# tgt (Queuine tRNA-ribosyltransferase) in Proteus mirabilis

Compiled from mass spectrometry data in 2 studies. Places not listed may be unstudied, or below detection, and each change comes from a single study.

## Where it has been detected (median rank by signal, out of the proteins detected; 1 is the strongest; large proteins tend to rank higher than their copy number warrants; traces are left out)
cultured cells [rank 560 of 1700 (1 study)]
biofilm (Proteus mirabilis with Escherichia coli with Enterococcus faecalis) [rank 1600 of 5700 (1 study)]
biofilm (Proteus mirabilis with Escherichia coli) [rank 1600 of 5300 (1 study)]
biofilm (Proteus mirabilis with Enterococcus faecalis) [rank 1600 of 5000 (1 study)]